## Proteome of whole Olympia oyster (Ostrea lurida) larvae

Whole larvae of the Olympia oyster, a small native oyster of the North American Pacific coast, were digested and analysed by bottom-up proteomics. The larvae came from field experiments studying how oysters respond to chemical cues from predators, and samples from predator-cue and control conditions are combined here. Proteins were identified by matching to homologs from the Pacific oyster (Crassostrea gigas).

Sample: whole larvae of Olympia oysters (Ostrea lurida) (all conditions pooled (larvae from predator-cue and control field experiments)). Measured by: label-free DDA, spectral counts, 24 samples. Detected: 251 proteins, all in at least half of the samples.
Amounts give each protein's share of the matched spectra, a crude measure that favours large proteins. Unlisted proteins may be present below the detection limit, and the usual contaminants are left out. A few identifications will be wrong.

myosin heavy chain, striated muscle (XP_019923413.1): 95000 ppm; actin, adductor muscle (NP_001295818.1): 51000 ppm; myosin heavy chain, striated muscle isoform X1 (XP_011442514.1): 48000 ppm, detected in 23 of 24; actin, cytoplasmic (XP_011425175.1): 35000 ppm, detected in 21 of 24; twitchin (XP_019924626.1): 24000 ppm, detected in 23 of 24; tubulin beta chain (XP_011448542.1): 22000 ppm; paramyosin isoform X2 (XP_011429256.1): 20000 ppm, detected in 17 of 24; retrograde protein of 51 kDa isoform X5 (XP_019924109.1): 19000 ppm, detected in 22 of 24; 78 kDa glucose-regulated protein precursor (NP_001292291.1): 18000 ppm; histone H2B (XP_011416662.1): 16000 ppm; histone H2A (XP_011416641.1): 16000 ppm; tubulin alpha-1A chain (XP_011428863.1): 14000 ppm; alpha-actinin, sarcomeric isoform X1 (XP_011425276.1): 14000 ppm, detected in 23 of 24; collagen alpha-1(I) chain (XP_019921463.1): 13000 ppm; myosin essential light chain, striated adductor muscle (XP_011411901.1): 12000 ppm; elongation factor 1-alpha (NP_001292242.2): 11000 ppm; myosin regulatory light chain B, smooth adductor muscle (XP_011436953.1): 10000 ppm, detected in 22 of 24; glyceraldehyde-3-phosphate dehydrogenase (XP_011444904.1): 10000 ppm; actin (XP_019928574.1): 10000 ppm; rootletin isoform X6 (XP_011432594.1): 9800 ppm, detected in 15 of 24; uncharacterized protein LOC105339901 (NP_001292310.1): 9300 ppm; protein disulfide-isomerase (XP_011445708.1): 9000 ppm; ubiquitin-40S ribosomal protein S27a (NP_001292281.1): 9000 ppm, detected in 22 of 24; calponin homolog OV9M isoform X8 (XP_011450421.1): 8800 ppm, detected in 23 of 24; myosin heavy chain, striated muscle isoform X2 (XP_011442516.1): 8500 ppm, detected in 14 of 24; XP_011422128.1: 8500 ppm.
myosin heavy chain, non-muscle (XP_011433201.2): 7900 ppm; spectrin alpha chain (XP_019927757.1): 7600 ppm; LOW QUALITY PROTEIN: uncharacterized protein LOC105320433 (XP_019919686.1): 7400 ppm, detected in 22 of 24; muscle LIM protein 1 (XP_011440910.1): 7200 ppm; ATP synthase subunit beta, mitochondrial (XP_011414808.1): 7100 ppm; voltage-dependent anion-selective channel protein 2-like (XP_019924457.1): 7100 ppm; 60S ribosomal protein L4 (XP_011430019.1): 7000 ppm; sodium/potassium-transporting ATPase subunit alpha (XP_011441273.2): 6900 ppm; XP_011427049.1: 6900 ppm; ATP synthase subunit alpha, mitochondrial-like (XP_019924399.1): 6600 ppm; XP_011414820.1: 6600 ppm; catalase (XP_011443987.1): 6300 ppm; tektin-3-like isoform X1 (XP_011450983.1): 6000 ppm; 40S ribosomal protein S3 (XP_011438308.1): 6000 ppm; XP_011456373.1: 5800 ppm, detected in 19 of 24; 60S ribosomal protein L23a (XP_011437178.1): 5800 ppm, detected in 22 of 24; 60S ribosomal protein L12 (XP_011421429.1): 5700 ppm; 40S ribosomal protein S18 (NP_001292296.1): 5500 ppm; 40S ribosomal protein S14 (XP_011443903.1): 5200 ppm, detected in 23 of 24; tubulin beta chain (XP_011442070.1): 4800 ppm, detected in 19 of 24; histone H4 (XP_019919685.1): 4600 ppm, detected in 23 of 24; 60S ribosomal protein L23 (XP_011424740.1): 4500 ppm; malate dehydrogenase, mitochondrial (XP_011434274.1): 4500 ppm; cathepsin L (XP_011432381.2): 4500 ppm; fructose-bisphosphate aldolase (XP_011441423.1): 4500 ppm; ADP,ATP carrier protein (XP_011437055.1): 4400 ppm.
60S acidic ribosomal protein P0 (XP_011415179.1): 4200 ppm; 40S ribosomal protein SA (XP_011438171.1): 4200 ppm; serine/arginine-rich splicing factor 1A (XP_011426808.1): 4100 ppm; XP_011428205.1: 4000 ppm; tropomyosin isoform X1 (XP_019925727.1): 4000 ppm, detected in 16 of 24; XP_011447108.1: 4000 ppm; protein disulfide-isomerase A3 (XP_011453191.1): 3900 ppm; high mobility group-T protein (XP_011428545.1): 3700 ppm, detected in 23 of 24; aldehyde dehydrogenase, mitochondrial (XP_011450475.1): 3700 ppm; collagen alpha-1(I) chain (XP_011422978.1): 3700 ppm; XP_011454405.1: 3600 ppm; 40S ribosomal protein S2 (XP_019924446.1): 3600 ppm; uncharacterized protein LOC105320876 isoform X2 (XP_011417306.1): 3500 ppm, detected in 20 of 24; histone H1.2 (XP_011432113.1): 3500 ppm; 40S ribosomal protein S25 (XP_011442817.1): 3500 ppm; 40S ribosomal protein S27-like (XP_011420447.1): 3500 ppm; filamin-A isoform X2 (XP_019922594.1): 3500 ppm, detected in 18 of 24; spectrin beta chain isoform X2 (XP_019927895.1): 3400 ppm, detected in 21 of 24; 14-3-3 protein beta/alpha-A (XP_011423162.1): 3300 ppm; sarcoplasmic calcium-binding protein isoform X1 (XP_011436345.1): 3300 ppm, detected in 22 of 24; omega-crystallin (XP_011438224.1): 3200 ppm; dihydropyrimidinase isoform X1 (XP_011445024.1): 3200 ppm, detected in 22 of 24; elongation factor 2 (XP_011419427.1): 3100 ppm; 40S ribosomal protein S19 isoform X1 (XP_019925736.1): 3000 ppm; uncharacterized protein LOC105329216 isoform X1 (XP_019923164.1): 3000 ppm, detected in 23 of 24; XP_011453094.1: 2900 ppm.
XP_019925970.1: 2900 ppm, detected in 23 of 24; XP_011434715.1: 2900 ppm; Actin (O17320) from Magallana gigas: 2800 ppm; 60S ribosomal protein L7a (XP_011442452.1): 2700 ppm, detected in 23 of 24; enolase-like (XP_011436228.1): 2700 ppm, detected in 22 of 24; major vault protein (XP_011432755.1): 2700 ppm; 60 kDa heat shock protein, mitochondrial (XP_019918043.1): 2700 ppm; peroxiredoxin-6 (XP_011449111.1): 2600 ppm; 40S ribosomal protein S28 (XP_011414070.1): 2600 ppm; 60S ribosomal protein L10a-like (XP_011411951.1): 2600 ppm; XP_011451913.1: 2600 ppm, detected in 22 of 24; actin, cytoplasmic (XP_011444817.1): 2500 ppm; XP_011454535.1: 2500 ppm; XP_011438514.1: 2500 ppm; collagen alpha-3(VI) chain (XP_011445610.2): 2400 ppm, detected in 23 of 24; 40S ribosomal protein S6-like (XP_011446088.1): 2400 ppm; protein SET (XP_011443579.1): 2300 ppm; myophilin (XP_011436749.1): 2300 ppm; adenosylhomocysteinase A (XP_011412005.1): 2200 ppm; retinal dehydrogenase 1 (XP_011436817.1): 2200 ppm; plastin-3 (XP_011415779.2): 2200 ppm; actin-2-like (XP_011448623.1): 2100 ppm; calponin-2 isoform X1 (XP_019929281.1): 2100 ppm, detected in 20 of 24; cytochrome c (XP_011450103.1): 2100 ppm; nucleolin isoform X4 (XP_011450004.1): 2100 ppm, detected in 22 of 24; XP_011440854.1: 2000 ppm.
40S ribosomal protein S16 (XP_011450742.1): 2000 ppm, detected in 23 of 24; 60S ribosomal protein L6 (XP_011438315.1): 2000 ppm; calreticulin precursor (NP_001292262.1): 2000 ppm, detected in 21 of 24; superoxide dismutase (XP_011426932.1): 2000 ppm, detected in 22 of 24; alkaline phosphatase (XP_011446037.1): 2000 ppm, detected in 21 of 24; heat shock protein 83-like (NP_001292284.1): 1900 ppm, detected in 22 of 24; XP_011426704.1: 1900 ppm, detected in 23 of 24; transitional endoplasmic reticulum ATPase (XP_011424321.1): 1900 ppm, detected in 17 of 24; 60S ribosomal protein L32 (XP_011452944.1): 1800 ppm, detected in 20 of 24; vinculin isoform X3 (XP_019922406.1): 1800 ppm, detected in 22 of 24; XP_011435140.1: 1800 ppm, detected in 23 of 24; putative aminopeptidase W07G4.4 (XP_011429993.1): 1800 ppm, detected in 20 of 24; uncharacterized protein LOC105334014 isoform X6 (XP_019925204.1): 1800 ppm, detected in 18 of 24; actin-like (XP_011425162.1): 1700 ppm, detected in 22 of 24; THO complex subunit 4 (XP_011419631.1): 1700 ppm, detected in 21 of 24; 60S ribosomal protein L11 (XP_011441305.1): 1700 ppm; XP_011455219.1: 1700 ppm, detected in 23 of 24; aconitate hydratase, mitochondrial (XP_011442376.1): 1700 ppm, detected in 22 of 24; 60S ribosomal protein L22-like (XP_011451810.1): 1700 ppm, detected in 17 of 24; alpha-actinin, sarcomeric isoform X2 (XP_011425356.1): 1700 ppm, detected in 21 of 24; heterogeneous nuclear ribonucleoprotein U-like protein 1 (XP_011417927.1): 1700 ppm, detected in 23 of 24; putative uncharacterized oxidoreductase YDR541C (XP_019928769.1): 1600 ppm, detected in 23 of 24; 40S ribosomal protein S20 (NP_001292272.1): 1600 ppm; XP_011416639.1: 1600 ppm, detected in 19 of 24; XP_011438405.1: 1600 ppm, detected in 23 of 24; XP_011436797.1: 1600 ppm, detected in 18 of 24.
isocitrate dehydrogenase (NP_001292269.1): 1600 ppm, detected in 20 of 24; XP_019928318.1: 1600 ppm, detected in 20 of 24; tubulin beta chain-like (NP_001292292.1): 1600 ppm, detected in 22 of 24; selenium-binding protein 1 isoform X2 (XP_011428413.1): 1500 ppm, detected in 22 of 24; Na(+)/H(+) exchange regulatory cofactor NHE-RF2 isoform X1 (XP_011419089.1): 1500 ppm, detected in 21 of 24; calponin-2 isoform X6 (XP_019929285.1): 1500 ppm, detected in 18 of 24; taurocyamine kinase (XP_011416277.1): 1400 ppm, detected in 21 of 24; XP_011439853.1: 1400 ppm, detected in 23 of 24; XP_011443284.1: 1400 ppm, detected in 21 of 24; heterogeneous nuclear ribonucleoprotein R isoform X1 (XP_011423055.1): 1400 ppm, detected in 21 of 24; nucleoside diphosphate kinase A (XP_011449577.1): 1400 ppm, detected in 22 of 24; 60S ribosomal protein L13 (XP_011440919.1): 1400 ppm, detected in 21 of 24; outer dense fiber protein 3 (XP_011450666.1): 1300 ppm, detected in 19 of 24; 60S ribosomal protein L19 (XP_011417878.1): 1300 ppm, detected in 23 of 24; 40S ribosomal protein S13 (XP_011441368.1): 1300 ppm, detected in 20 of 24; meprin A subunit beta-like (XP_019930052.1): 1300 ppm, detected in 19 of 24; collagen alpha-2(IV) chain (XP_019923154.1): 1300 ppm, detected in 21 of 24; XP_011425984.1: 1300 ppm, detected in 20 of 24; cathepsin B (XP_011428258.1): 1200 ppm; peptidyl-prolyl cis-trans isomerase E (XP_011418265.1): 1200 ppm; serine/arginine-rich splicing factor 2-like (XP_011412825.1): 1200 ppm, detected in 20 of 24; uncharacterized protein LOC105343211 (XP_011448812.2): 1200 ppm, detected in 18 of 24; peroxisomal multifunctional enzyme type 2 isoform X1 (XP_011424543.1): 1200 ppm, detected in 22 of 24; uncharacterized protein LOC105317890 (XP_019918615.1): 1100 ppm, detected in 17 of 24; myosin-2 essential light chain (XP_011424053.1): 1100 ppm, detected in 20 of 24; 60S ribosomal protein L24 (XP_011447906.1): 1100 ppm, detected in 22 of 24.
troponin C isoform X2 (XP_011429059.1): 1100 ppm, detected in 18 of 24; transgelin-3 isoform X1 (XP_011442598.1): 1100 ppm, detected in 21 of 24; probable splicing factor, arginine/serine-rich 6 isoform X1 (XP_019920034.1): 1100 ppm, detected in 21 of 24; calmodulin-like (XP_011418918.1): 1100 ppm, detected in 15 of 24; protein transport protein Sec61 subunit beta (XP_011452841.1): 1100 ppm, detected in 19 of 24; polyadenylate-binding protein 4-like (XP_011424984.1): 1100 ppm, detected in 21 of 24; heterogeneous nuclear ribonucleoprotein H isoform X1 (XP_011434078.1): 1100 ppm, detected in 17 of 24; XP_011419294.1: 1100 ppm, detected in 20 of 24; 14-3-3 protein epsilon (XP_011418135.1): 1100 ppm, detected in 20 of 24; glutarate-semialdehyde dehydrogenase DavD isoform X1 (XP_011453316.1): 1100 ppm, detected in 17 of 24; uncharacterized protein LOC105326107 (NP_001292222.1): 1000 ppm, detected in 14 of 24; prohibitin-2-like (XP_011427916.1): 1000 ppm, detected in 21 of 24; dihydrolipoyllysine-residue acetyltransferase component of pyruvate dehydrogenase complex, mitochondrial (XP_011412451.1): 1000 ppm, detected in 23 of 24; nidogen-2 (XP_011422687.1): 1000 ppm, detected in 19 of 24; uncharacterized protein LOC105331471 (XP_011431987.1): 1000 ppm, detected in 13 of 24; 60S ribosomal protein L14 (XP_011433871.1): 940 ppm, detected in 23 of 24; dolichyl-diphosphooligosaccharide--protein glycosyltransferase subunit 1 isoform X2 (XP_011447784.1): 940 ppm, detected in 17 of 24; cathepsin L1 isoform X1 (XP_011430873.1): 940 ppm, detected in 18 of 24; transketolase-like protein 2 isoform X2 (XP_011427762.1): 900 ppm, detected in 21 of 24; tropomyosin isoform X8 (XP_011437738.1): 890 ppm, detected in 19 of 24; adenosine kinase 1 (XP_011454715.2): 880 ppm, detected in 16 of 24; troponin I (XP_011456540.2): 840 ppm, detected in 13 of 24; mammalian ependymin-related protein 1-like (XP_011413899.1): 830 ppm, detected in 15 of 24; 40S ribosomal protein S5 (NP_001292305.1): 830 ppm, detected in 22 of 24; enolase-phosphatase E1 (XP_011428851.1): 810 ppm, detected in 23 of 24; ras-related protein rab7 (XP_011455069.1): 800 ppm, detected in 19 of 24.
nucleolin-like (XP_011443001.2): 770 ppm, detected in 16 of 24; PDZ and LIM domain protein Zasp-like (XP_011413342.1): 770 ppm, detected in 14 of 24; epidermal growth factor receptor kinase substrate 8 isoform X2 (XP_011451058.1): 770 ppm, detected in 15 of 24; gelsolin-like protein 2 (XP_011437904.1): 730 ppm, detected in 14 of 24; laminin subunit gamma-1 (XP_011419247.1): 730 ppm, detected in 17 of 24; XP_011433184.1: 730 ppm, detected in 23 of 24; soma ferritin-like (NP_001292267.1): 730 ppm, detected in 18 of 24; uncharacterized protein LOC105341720 (XP_011446698.1): 720 ppm, detected in 14 of 24; peroxiredoxin-1 (XP_011435554.1): 710 ppm, detected in 21 of 24; 40S ribosomal protein S10-like (NP_001292298.1): 690 ppm, detected in 18 of 24; ATP-dependent RNA helicase DDX3Y isoform X2 (XP_011446932.1): 690 ppm, detected in 20 of 24; uncharacterized protein LOC105341623 isoform X4 (XP_019928243.1): 670 ppm, detected in 13 of 24; XP_011433089.1: 670 ppm, detected in 18 of 24; mitochondrial-processing peptidase subunit beta (XP_011456348.1): 670 ppm, detected in 17 of 24; complement C1q-like protein 4 (XP_011436523.1): 670 ppm, detected in 14 of 24; talin-2-like (XP_019927578.1): 650 ppm, detected in 18 of 24; 40S ribosomal protein S12 (XP_011456257.1): 620 ppm, detected in 22 of 24; ES1 protein homolog, mitochondrial-like isoform X2 (XP_011428410.1): 610 ppm, detected in 17 of 24; basement membrane-specific heparan sulfate proteoglycan core protein isoform X4 (XP_019922928.1): 580 ppm, detected in 15 of 24; heat shock protein 68 (XP_011455958.2): 580 ppm, detected in 16 of 24; XP_011430009.1: 540 ppm, detected in 19 of 24; fructose-1,6-bisphosphatase 1 (XP_011419913.1): 540 ppm, detected in 16 of 24; XP_011435469.1: 520 ppm, detected in 14 of 24; prickle-like protein 3 isoform X1 (XP_011442953.1): 510 ppm, detected in 18 of 24; XP_011416854.1: 500 ppm, detected in 17 of 24; uncharacterized protein LOC105321548 (XP_011418169.2): 500 ppm, detected in 17 of 24.
actin, cytoplasmic (XP_011432968.1): 480 ppm, detected in 13 of 24; 60S ribosomal protein L9 (XP_019917918.1): 480 ppm, detected in 16 of 24; malate dehydrogenase, cytoplasmic (XP_011449697.1): 480 ppm, detected in 17 of 24; XP_011454632.1: 480 ppm, detected in 13 of 24; beta-hexosaminidase subunit beta isoform X4 (XP_011421972.2): 470 ppm, detected in 14 of 24; 40S ribosomal protein S8 (XP_011444203.1): 430 ppm, detected in 14 of 24; protein CDV3 homolog, partial (XP_011416846.1): 420 ppm, detected in 15 of 24; hydroxyacyl-coenzyme A dehydrogenase, mitochondrial (XP_011456490.1): 420 ppm, detected in 16 of 24; lamin Dm0 (XP_011419446.1): 420 ppm, detected in 13 of 24; succinate dehydrogenase [ubiquinone] iron-sulfur subunit, mitochondrial-like (XP_011445975.1): 400 ppm, detected in 15 of 24; villin-1 isoform X1 (XP_011417460.1): 380 ppm, detected in 13 of 24; XP_011428363.1: 370 ppm, detected in 12 of 24; XP_011421113.1: 370 ppm, detected in 14 of 24; splicing factor U2AF 50 kDa subunit (XP_011438167.1): 370 ppm, detected in 15 of 24; aspartate aminotransferase, cytoplasmic (XP_011430094.1): 370 ppm, detected in 13 of 24; XP_011414939.1: 350 ppm, detected in 14 of 24; 14-3-3-like protein 2 isoform X1 (XP_011440316.1): 350 ppm, detected in 14 of 24; XP_011420631.1: 350 ppm, detected in 13 of 24; ras-related protein Rab-1A (XP_011426295.1): 340 ppm, detected in 14 of 24; XP_011416654.1: 330 ppm, detected in 14 of 24; V-type proton ATPase catalytic subunit A (XP_019920203.1): 330 ppm, detected in 14 of 24; trifunctional enzyme subunit alpha, mitochondrial-like (XP_011447164.1): 320 ppm, detected in 13 of 24; peptidyl-prolyl cis-trans isomerase FKBP2 (XP_011452932.1): 320 ppm, detected in 13 of 24; tektin-4 (XP_011416098.1): 320 ppm, detected in 13 of 24; 33 kDa inner dynein arm light chain, axonemal (XP_011434996.1): 320 ppm, detected in 13 of 24; XP_011444198.1: 310 ppm, detected in 12 of 24.
60S ribosomal protein L5 (XP_011442101.1): 310 ppm, detected in 13 of 24; T-complex protein 1 subunit beta (XP_019925622.1): 300 ppm, detected in 13 of 24; V-type proton ATPase subunit B (XP_011428395.1): 290 ppm, detected in 12 of 24; XP_011425562.1: 290 ppm, detected in 12 of 24; mitochondria-eating protein isoform X2 (XP_011417414.1): 290 ppm, detected in 12 of 24; XP_011453736.1: 290 ppm, detected in 13 of 24; 40S ribosomal protein S3a (XP_011421723.1): 290 ppm, detected in 12 of 24; heterochromatin protein 1-binding protein 3 (XP_011423530.1): 280 ppm, detected in 12 of 24; flotillin-2a (XP_019923992.1): 280 ppm, detected in 12 of 24; XP_011417235.1: 270 ppm, detected in 12 of 24; T-complex protein 1 subunit theta isoform X2 (XP_011450629.1): 270 ppm, detected in 12 of 24; XP_011440498.1: 270 ppm, detected in 12 of 24; beta-galactosidase-1-like protein 2 (XP_011438631.1): 260 ppm, detected in 12 of 24; XP_011413906.1: 260 ppm, detected in 12 of 24; beta-galactosidase isoform X2 (XP_011445268.1): 260 ppm, detected in 12 of 24; 60S ribosomal protein L7 (XP_011450773.1): 250 ppm, detected in 12 of 24; XP_011429342.1: 250 ppm, detected in 12 of 24.

Muscle contractile proteins lead the list, including striated myosin heavy chains, adductor actin, twitchin, paramyosin and sarcomeric alpha-actinin, consistent with the adductor and velar musculature of bivalve larvae. Ciliary components such as rootletin and tektin-3 also appear, fitting the ciliated swimming velum. Protein names come from Pacific oyster homologs, so individual Olympia oyster isoforms may not be resolved.